Title: Chromosome partition protein Smc (smc) in Bordetella pertussis [Q79GE1]

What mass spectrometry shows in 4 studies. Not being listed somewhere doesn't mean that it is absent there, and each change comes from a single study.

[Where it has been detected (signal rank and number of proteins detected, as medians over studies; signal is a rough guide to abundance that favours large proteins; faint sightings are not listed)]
* cultured cells	#320 of 1500 (4 studies, 290 to 440)

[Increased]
* hfq deletion vs wild type, both in iron-depleted medium [Bordetella pertussis Tohama I cultured in Steiner-Scholte medium]: 2.6-fold (n=4)
* iron-depleted vs iron-replete medium, hfq mutant [Bordetella pertussis Tohama I cultured in Steiner-Scholte medium]: 2.5-fold (n=4)